**ATP-dependent helicase/deoxyribonuclease subunit B (NPU) in Arabidopsis thaliana [Q8L776]**

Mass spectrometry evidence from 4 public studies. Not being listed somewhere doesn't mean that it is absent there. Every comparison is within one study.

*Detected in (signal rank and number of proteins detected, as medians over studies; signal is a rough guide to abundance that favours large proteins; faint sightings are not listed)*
• seed — no. 2100 of 7800 (1 study)
• whole plant — no. 5200 of 10000 (1 study)

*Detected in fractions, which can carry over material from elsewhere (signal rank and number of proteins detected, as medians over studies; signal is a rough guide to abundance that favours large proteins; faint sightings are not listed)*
• seed, monosomes — no. 1400 of 6300 (1 study)

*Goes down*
• proUBQ10::sfGFP-MfnG (OMY-producing) vs wild type — roots of 14-day-old Arabidopsis thaliana seedlings grown on MS Gelzan plates — 1.6-fold (n=3)